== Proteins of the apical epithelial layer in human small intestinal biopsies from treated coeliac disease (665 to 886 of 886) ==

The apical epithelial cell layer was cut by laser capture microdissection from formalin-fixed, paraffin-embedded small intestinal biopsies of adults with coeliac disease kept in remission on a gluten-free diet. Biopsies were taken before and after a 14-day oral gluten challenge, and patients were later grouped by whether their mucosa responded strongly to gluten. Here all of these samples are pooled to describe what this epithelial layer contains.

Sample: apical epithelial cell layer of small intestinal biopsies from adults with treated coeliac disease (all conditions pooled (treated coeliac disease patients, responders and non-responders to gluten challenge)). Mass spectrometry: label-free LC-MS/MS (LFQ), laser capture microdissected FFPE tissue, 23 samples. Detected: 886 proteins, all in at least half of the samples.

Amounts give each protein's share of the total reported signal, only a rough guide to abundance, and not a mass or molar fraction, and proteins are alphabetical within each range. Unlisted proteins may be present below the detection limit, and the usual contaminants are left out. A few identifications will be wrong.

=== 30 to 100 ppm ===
A2M
ABCD1
ACTR3
ACY3
ADD1
AIMP1
AIMP2
ALDH16A1
ALDH7A1
ANXA1
AP2A1
APOB
ARFGAP3
ARHGEF16
ARPC5
ATP6V1B2/ATP6V1B1
BAX
BDH1
C3
C4B/C4A
C8orf82
CAND1
CANX
CASK
CASP3
CC2D1A
CCT7
CD2AP
CDHR2
CDK5RAP3
CHD4/CHD5
CMAS
CNPY2
COMT
COPB1
COPB2
CORO1A
CORO1C
CORO7
CRAT
CYB5R3
CYC1
CYFIP1/CYFIP2
CYP2S1
DDX5
DECR2
DHRS1
DLAT
DNAJB1
DNPH1
DPYSL2
EHD1
EMC1
ENDOG
EPRS1
ERLIN1
FAM83H
FASN
FGB
FKBP4
FLII
FUBP3
GALM
GALT
GCN1
GDI1
GK3/GK
GPA33
GPAT3
GPT
GSDMB
GSTO1
H1-0
H1-3
HLA-B
HMGA1
HNRNPD
HPGD
HSPG2
HTATIP2
HYOU1
IDH3A
IGBP1
IGHG1
IGKC
IGLC3/IGLC2/IGLC1/…
IVD
JCHAIN
KGD4
KHDRBS1
KIF13B
KIF5B
KRAS/NRAS
LAD1
LAMB2
LRBA
LRRFIP1
LYPLA1
MBOAT7
MME
MRPL18
MRPL23
MX1/MX2
NCEH1
NDUFA7
NDUFA9
NDUFB10
NDUFB7
NDUFS2
NDUFS7
NLRP6
NPEPPS/NPEPPSL1
NSF
NSFL1C
OPLAH
PARK7
PARP4
PC
PCCA
PCCB
PDCD5
PIGR
PPIB
PPIF
PPM1A
PRDX3
PRKAR1A
PRKAR2A
PSMB1
PSMB2
PSMB4
PSMC4
PSMD2
PSME1
PTGR1
RAB14
RAB8A/RAB13/RAB3B/…
RAP1A/RAP1B/RAP1BL
RARS1
RBM14
RMDN3
RNASE3
RPL13A/RPL13AP3
RPL28
RPL4
RPS10/RPS10P5
RPS25
RPS3
RPS4X/RPS4Y2
RPS9
RUVBL2
SARNP
SARS1
SBDS
SCAMP2
SEC24D
SEPTIN8
SF1
SF3B3
SH3BP1
SH3GL1/SH3GL2
SHMT2
SLC25A11
SLC4A4
SLC67A1
SMIM24
SMPD3
SNX12
SNX2
SPR
SRC
SRI
SRPRB
SRRM2
SRRT
SRSF10
SRSF7
SSR4
STAT1
STIP1
SUCLA2
SUCLG1
TMED10
TMEM238
TMPRSS15
TNC
TOM1
TOR1AIP2
TPP1
TRAPPC3
TTC38
TXNRD1
UFL1
UGGT1
UQCRQ
USO1
VASP
VILL
VPS26A
VPS4A
ZC3HAV1
ZG16

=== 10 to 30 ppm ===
ADD3
AK1
ARG1
CAPG
COG1
CSDE1
FGA
HSPA4
ITGA6
LUZP1
MAGT1
MSN
MYG1
PRR15
RPL14
SLC25A6/SLC25A4
SULT1C2
SUMF2
XPNPEP2

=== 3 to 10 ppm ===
COQ6